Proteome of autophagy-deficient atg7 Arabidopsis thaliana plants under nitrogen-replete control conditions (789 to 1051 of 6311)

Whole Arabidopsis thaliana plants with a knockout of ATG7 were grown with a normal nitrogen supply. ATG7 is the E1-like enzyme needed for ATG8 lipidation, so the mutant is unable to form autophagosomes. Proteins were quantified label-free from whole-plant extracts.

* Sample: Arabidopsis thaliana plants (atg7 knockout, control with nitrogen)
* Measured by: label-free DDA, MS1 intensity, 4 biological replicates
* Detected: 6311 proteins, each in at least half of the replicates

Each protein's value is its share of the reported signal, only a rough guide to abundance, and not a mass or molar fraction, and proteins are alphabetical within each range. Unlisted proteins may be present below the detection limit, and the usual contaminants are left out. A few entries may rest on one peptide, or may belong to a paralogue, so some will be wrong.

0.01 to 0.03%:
* ABCE2 (ABC transporter E family member 2)
* ABCF1 (ABC transporter F family member 1)
* ABCG36 (ABC transporter G family member 36)
* ACC1 (Acetyl-CoA carboxylase 1)
* ACLA-1 (ATP-citrate synthase alpha chain protein 1)
* ACR12 (ACT domain-containing protein ACR12)
* AER (NADPH-dependent oxidoreductase 2-alkenal reductase)
* AGT2 (Alanine--glyoxylate aminotransferase 2 homolog 1, mitochondrial)
* AHB2 (Anaerobic nitrite reductase AHB2)
* AKR2B (Ankyrin repeat domain-containing protein 2B)
* AKR4C8 (Aldo-keto reductase family 4 member C8)
* ALDH5F1 (Succinate-semialdehyde dehydrogenase, mitochondrial)
* ALDH6B2 (Methylmalonate-semialdehyde dehydrogenase [acylating], mitochondrial)
* ALS (Acetolactate synthase, chloroplastic)
* APS4 (ATP sulfurylase 4, chloroplastic)
* APX3 (L-ascorbate peroxidase 3)
* ARA1 (L-arabinokinase)
* ARD3 (Acireductone dioxygenase 3)
* ARGAH2 (Arginase 2, chloroplastic/mitochondrial)
* At1g01800 (NAD(P)-binding Rossmann-fold superfamily protein)
* AT1G03230.1 (secreted aspartic protease 1)
* At1g04420 (Aldo/keto reducatase family protein)
* At1g07750 (AT1G07750 protein)
* At1g14960 ((thale cress) hypothetical protein)
* AT1G15820.1 (light harvesting complex photosystem II subunit 6)
* AT1G29250.1 (INVOLVED IN rRNA PROCESSING 5)
* At1g30630 (Coatomer subunit epsilon-1)
* AT1G45201.3 (ARABIDOPSIS THALIANA TRIACYLGLYCEROL LIPASE-LIKE 1, triacylglycerol lipase-like 1)
* At1g56190 (Phosphoglycerate kinase 2, chloroplastic)
* At1g60420 (Probable nucleoredoxin 1)
* At1g63660 (GMP synthase [glutamine-hydrolyzing])
* At1g66430 (Probable fructokinase-6, chloroplastic)
* At1g68590 (Small ribosomal subunit protein cS23z)
* At1g76160 (SKU5 similar 5)
* At2g10940 (At2g10940/F15K19.1)
* At2g18110 (Elongation factor 1-delta 2)
* At2g20360 (NADH dehydrogenase [ubiquinone] 1 alpha subcomplex subunit 9, mitochondrial)
* At2g28720 (Histone H2B.3)
* AT2G30200.1 (EMBRYO DEFECTIVE 3147, malonyl CoA-ACP malonyltransferase)
* At2g34040 (Apoptosis inhibitory protein 5 (API5))
* At2g36580 (Pyruvate kinase)
* At2g40290 (Eukaryotic translation initiation factor 2 subunit alpha homolog)
* At2g44050 (6,7-dimethyl-8-ribityllumazine synthase, chloroplastic)
* At3g04600 (Tryptophan--tRNA ligase, cytoplasmic)
* At3g05900 (Uncharacterized protein)
* At3g08030 (Uncharacterized protein At3g08030)
* At3g11400 (eukaryotic translation initiation factor 3G1)
* At3g12260 (NADH dehydrogenase [ubiquinone] 1 alpha subcomplex subunit 6)
* At3g12800 (Peroxisomal 2,4-dienoyl-CoA reductase [(3E)-enoyl-CoA-producing])
* At3g15450 (Aluminum induced protein with YGL and LRDR motifs)
* At3g16530 (Lectin-like protein At3g16530)
* At3g53180 (nodulin/glutamine synthase-like protein)
* At3g54440 (beta-galactosidase)
* At3g58140 (Phenylalanine--tRNA ligase, chloroplastic/mitochondrial)
* AT3G61540.1 (prolyl aminopeptidase 2)
* At4g09670 (Uncharacterized oxidoreductase At4g09670)
* At4g13360 (3-hydroxyisobutyryl-CoA hydrolase-like protein 3, mitochondrial)
* At4g21580 (Enoyl reductase (ER) domain-containing protein)
* At4g22690 (cytochrome P450, family 706, subfamily A, polypeptide 1)
* At5g06110 (ZUOTIN-RELATED FACTOR 1b, gonidialess A/Zuotin related factor A2, gonidialess A/Zuotin related factor A1)
* At5g08300 (Succinate--CoA ligase [ADP-forming] subunit alpha-1, mitochondrial)
* At5g13030 (SELENOPROTEIN O)
* At5g13450 (ATP synthase subunit O, mitochondrial)
* At5g14590 (Isocitrate dehydrogenase [NADP], chloroplastic/mitochondrial)
* AT5G17710.2 (embryo defective 1241, Chloroplast GrpE 1)
* AT5G41970.1
* At5g44320 (Eukaryotic translation initiation factor 3 subunit D)
* At5g45510 (Probable disease resistance protein At5g45510)
* At5g46580 (Pentatricopeptide repeat-containing protein At5g46580, chloroplastic)
* At5g53850 (Probable bifunctional methylthioribulose-1-phosphate dehydratase/enolase-phosphatase E1)
* AT5G60160.1 (M18 aspartyl aminopeptidase2)
* At5g66420 (AT5g66420/K1F13_7)
* ATJ3 (Chaperone protein dnaJ 3)
* ATP1 (Probable pterin-4-alpha-carbinolamine dehydratase, chloroplastic)
* ATP4 (ATP synthase protein MI25)
* ATPD (ATP synthase subunit delta, chloroplastic)
* AVP1 (Pyrophosphate-energized vacuolar membrane proton pump 1)
* BETAB-AD (Beta-adaptin-like protein B)
* BGAL1 (Beta-galactosidase 1)
* BGLU44 (Beta-glucosidase 44)
* BHLH117 (Transcription factor bHLH117)
* BIG3 (Brefeldin A-inhibited guanine nucleotide-exchange protein 3)
* BXL4 (Beta-D-xylosidase 4)
* CAD5 (Cinnamyl alcohol dehydrogenase 5)
* CAND1 (Cullin-associated NEDD8-dissociated protein 1)
* CBSCBS2 (SNF1-related protein kinase regulatory subunit gamma-1-like)
* CDSP32 (Thioredoxin-like protein CDSP32, chloroplastic)
* CGS1 (Cystathionine gamma-synthase 1, chloroplastic)
* CHLD (Magnesium-chelatase subunit ChlD, chloroplastic)
* CLPB3 (Chaperone protein ClpB3, chloroplastic)
* CLPC2 (Chaperone protein ClpC2, chloroplastic)
* CLPR2 (ATP-dependent Clp protease proteolytic subunit-related protein 2, chloroplastic)
* CLPR3 (ATP-dependent Clp protease proteolytic subunit-related protein 3, chloroplastic)
* CLPT1 (ATP-dependent Clp protease ATP-binding subunit CLPT1, chloroplastic)
* CP29A (29 kDa ribonucleoprotein, chloroplastic)
* CRA1 (12S seed storage protein CRA1)
* CRC (12S seed storage protein CRC)
* CSY3 (Citrate synthase 3, peroxisomal)
* CYP20-1 (Peptidyl-prolyl cis-trans isomerase CYP20-1)
* CYT1 (Mannose-1-phosphate guanylyltransferase 1)
* DGR2 (Protein DUF642 L-GALACTONO-1,4-LACTONE-RESPONSIVE GENE 2)
* DHAR2 (Glutathione S-transferase DHAR2)
* DHS2 (Phospho-2-dehydro-3-deoxyheptonate aldolase 2, chloroplastic)
* DRP2A (Dynamin-2A)
* DSP4 (Phosphoglucan phosphatase DSP4, chloroplastic)
* DXR (1-deoxy-D-xylulose 5-phosphate reductoisomerase, chloroplastic)
* E1-BETA-2 (Pyruvate dehydrogenase E1 component subunit beta-3, chloroplastic)
* EDD1 (Glycine--tRNA ligase, chloroplastic/mitochondrial 2)
* EMB1144 (Chorismate synthase, chloroplastic)
* EMB1467 (NADH dehydrogenase [ubiquinone] iron-sulfur protein 1, mitochondrial)
* EMB2360 (Glutathione reductase, chloroplastic)
* EMB3004 (Bifunctional 3-dehydroquinate dehydratase/shikimate dehydrogenase, chloroplastic)
* ENODL2 (Early nodulin-like protein 2)
* ESM1 (GDSL esterase/lipase ESM1)
* F3H (Naringenin,2-oxoglutarate 3-dioxygenase)
* FAP1 (Fatty-acid-binding protein 1)
* FER1 (Ferritin-1, chloroplastic)
* FIB2 (rRNA 2'-O-methyltransferase fibrillarin 2)
* FLA8 (Fasciclin-like arabinogalactan protein 8)
* FMT (Clustered mitochondria protein)
* G6PD5 (Glucose-6-phosphate 1-dehydrogenase 5, cytoplasmic)
* GAMMACA2 (Gamma carbonic anhydrase 2, mitochondrial)
* GATB (Glutamyl-tRNA(Gln) amidotransferase subunit B, chloroplastic/mitochondrial)
* GDH3 (Glycine cleavage system H protein 3, mitochondrial)
* GER2 (Putative GDP-L-fucose synthase 2)
* GNAT8 (GCN5-related N-acetyltransferase 8)
* GPX6 (Probable phospholipid hydroperoxide glutathione peroxidase 6, mitochondrial)
* GRF5 (14-3-3-like protein GF14 upsilon)
* GSL-OH (Probable 2-oxoacid dependent dioxygenase)
* GSTU13 (Glutathione S-transferase U13)
* GSTU27 (Glutathione S-transferase U27)
* GSTU5 (Glutathione S-transferase U5)
* GSTZ1 (Glutathione S-transferase Z1)
* GWD1 (Alpha-glucan water dikinase 1, chloroplastic)
* HCF136 (Photosystem II stability/assembly factor HCF136, chloroplastic)
* HEL (Hevein-like preproprotein)
* HEME1 (Uroporphyrinogen decarboxylase 1, chloroplastic)
* HINT1 (Adenylylsulfatase HINT1)
* HMGS (Hydroxymethylglutaryl-CoA synthase)
* HOP1 (Hsp70-Hsp90 organizing protein 1)
* HOP2 (Hsp70-Hsp90 organizing protein 2)
* IGMT4 (Indole glucosinolate O-methyltransferase 4)
* IQD32 (Protein IQ-DOMAIN 32)
* ISPH (4-hydroxy-3-methylbut-2-enyl diphosphate reductase, chloroplastic)
* ISS1 (Aromatic aminotransferase ISS1)
* LAP2 (Leucine aminopeptidase 2, chloroplastic)
* LKHA4 (Leucine aminopeptidase)
* LTP5 (Non-specific lipid-transfer protein 5)
* MIRO1 (Mitochondrial Rho GTPase 1)
* MRF1 (MA3 DOMAIN-CONTAINING TRANSLATION REGULATORY FACTOR 1)
* MUR1 (GDP-mannose 4,6 dehydratase 2)
* MVD1 (Diphosphomevalonate decarboxylase MVD1, peroxisomal)
* NAGK (Acetylglutamate kinase, chloroplastic)
* NAP1;1 (Nucleosome assembly protein 1;1)
* NLP3 (Omega-amidase, chloroplastic)
* NMT1 (Glycylpeptide N-tetradecanoyltransferase 1)
* NQR (NADPH:quinone oxidoreductase)
* OASC (Cysteine synthase, mitochondrial)
* OOP (Organellar oligopeptidase A, chloroplastic/mitochondrial)
* OST48 (Dolichyl-diphosphooligosaccharide--protein glycosyltransferase 48 kDa subunit)
* OVA6 (Proline--tRNA ligase, chloroplastic/mitochondrial)
* OVA9 (Glutamine--tRNA ligase, cytoplasmic)
* PAB2 (Polyadenylate-binding protein 2)
* PAC1 (Proteasome subunit alpha type-4-A)
* PAP26 (Bifunctional purple acid phosphatase 26)
* PATL2 (Patellin-2)
* PATL3 (Patellin-3)
* PBA1 (Proteasome subunit beta type-6)
* PBC1 (Proteasome subunit beta type-3-A)
* PBD1 (Proteasome subunit beta type-2-A)
* PBE1 (Proteasome subunit beta type-5-A)
* PBG1 (Proteasome subunit beta type-4)
* PCNA (Proliferating cellular nuclear antigen 1)
* PDC2 (Pyruvate decarboxylase 2)
* PER22 (Peroxidase 22)
* PER39 (Peroxidase 39)
* PER45 (Peroxidase 45)
* PFK7 (ATP-dependent 6-phosphofructokinase 7)
* PHB2 (Prohibitin-2, mitochondrial)
* PHB3 (Prohibitin-3, mitochondrial)
* PHS2 (Alpha-glucan phosphorylase 2, cytosolic)
* PIP1-2 (Aquaporin PIP1-2)
* PIP1-5 (Probable aquaporin PIP1-5)
* PLAT1 (PLAT domain-containing protein 1)
* PMDH1 (Malate dehydrogenase 1, peroxisomal)
* PORB (Protochlorophyllide reductase B, chloroplastic)
* PP2A4 (Serine/threonine-protein phosphatase PP2A-4 catalytic subunit)
* PP2AA3 (Serine/threonine-protein phosphatase 2A 65 kDa regulatory subunit A gamma isoform)
* PPDK (Pyruvate, phosphate dikinase 1, chloroplastic)
* psaD1 (Photosystem I reaction center subunit II-1, chloroplastic)
* PSAN (Photosystem I reaction center subunit N, chloroplastic)
* psbB (Photosystem II CP47 reaction center protein)
* psbD (Photosystem II D2 protein)
* PSBO1 (Oxygen-evolving enhancer protein 1-1, chloroplastic)
* PSL5 (Probable glucan 1,3-alpha-glucosidase)
* RABA1B (Ras-related protein RABA1b)
* RAD23D (Ubiquitin receptor RAD23d)
* RAF1.2 (Rubisco accumulation factor 1.2, chloroplastic)
* RBG2 (Glycine-rich RNA-binding protein 2, mitochondrial)
* RD21A (Cysteine proteinase RD21A)
* RGGB (RGG repeats nuclear RNA binding protein B)
* RGP5 (Probable UDP-arabinopyranose mutase 5)
* RH11 (DEAD-box ATP-dependent RNA helicase 11)
* RNJ (Ribonuclease J)
* RPL10A (Large ribosomal subunit protein uL16z)
* rpl16 (Large ribosomal subunit protein uL16c)
* RPL19A (Large ribosomal subunit protein eL19x)
* rpl2-A (Large ribosomal subunit protein uL2cz/uL2cy)
* rpl20 (Large ribosomal subunit protein bL20c)
* RPL21 (Large ribosomal subunit protein bL21c)
* RPL24 (Large ribosomal subunit protein uL24c)
* RPL24B (Large ribosomal subunit protein eL24y)
* RPL27 (Large ribosomal subunit protein bL27c)
* RPL27C (Large ribosomal subunit protein eL27x)
* RPL30B (Large ribosomal subunit protein eL30y)
* RPL31 (Large ribosomal subunit protein bL31c)
* RPL32B (Large ribosomal subunit protein eL32y)
* RPL35D (Large ribosomal subunit protein uL29w)
* RPL36C (Large ribosomal subunit protein eL36x)
* RPN10 (26S proteasome non-ATPase regulatory subunit 4 homolog)
* RPN2 (Dolichyl-diphosphooligosaccharide--protein glycosyltransferase subunit 2)
* RPN8A (26S proteasome non-ATPase regulatory subunit 7 homolog A)
* RPS11C (Small ribosomal subunit protein uS17x)
* RPS17 (Small ribosomal subunit protein uS17c)
* rps18 (Small ribosomal subunit protein bS18c)
* rps19 (Small ribosomal subunit protein uS19c)
* RPS20 (Small ribosomal subunit protein bS20c)
* RPS3C (Small ribosomal subunit protein uS3x)
* rps8 (Small ribosomal subunit protein uS8c)
* RPS9 (Small ribosomal subunit protein uS9c)
* SAC7 (Phosphoinositide phosphatase SAC7)
* SAHH2 (Adenosylhomocysteinase 2)
* SAL1 (3'(2'),5'-bisphosphate nucleotidase 1)
* SAM2 (S-adenosylmethionine synthase 2)
* SCP2 (Sterol carrier protein 2)
* SEC23F (Protein transport protein SEC23 F)
* SEC24A (Protein transport protein SEC24 A)
* SGT1B (Protein SGT1 homolog B)
* SOX (Sulfite oxidase)
* SPS1 (Sucrose-phosphate synthase 1)
* SSU1 (3-isopropylmalate dehydratase small subunit 1)
* SSU3 (3-isopropylmalate dehydratase small subunit 3)
* STIC2 (Nucleoid-associated protein At2g24020, chloroplastic)
* TIC40 (Protein TIC 40, chloroplastic)
* TIF3H1 (Eukaryotic translation initiation factor 3 subunit H)
* TIF3K1 (Eukaryotic translation initiation factor 3 subunit K)
* TIF4A-2 (Eukaryotic initiation factor 4A-2)
* TPS7 (Probable alpha,alpha-trehalose-phosphate synthase [UDP-forming] 7)
* TUBB6 (Tubulin beta-6 chain)
* UBA2 (Ubiquitin-activating enzyme E1 2)
* UBC36 (Ubiquitin-conjugating enzyme E2 36)
* UBP14 (Ubiquitin carboxyl-terminal hydrolase 14)
* UGGT (UDP-glucose:glycoprotein glucosyltransferase)
* UGT74B1 (UDP-glycosyltransferase 74B1)
* UGT74C1 (UDP-glycosyltransferase 74C1)
* VDAC2 (Mitochondrial outer membrane protein porin 2)
* VHA-a3 (V-type proton ATPase subunit a3)
* VHA-G1 (V-type proton ATPase subunit G1)
* VHA-H (V-type proton ATPase subunit H)
* VPS35C (Vacuolar protein sorting-associated protein 35C)
* XK2 (Xylulose kinase 2)
* XPO1 (Protein EXPORTIN 1A)
* YCF54 (Protein YCF54, chloroplastic)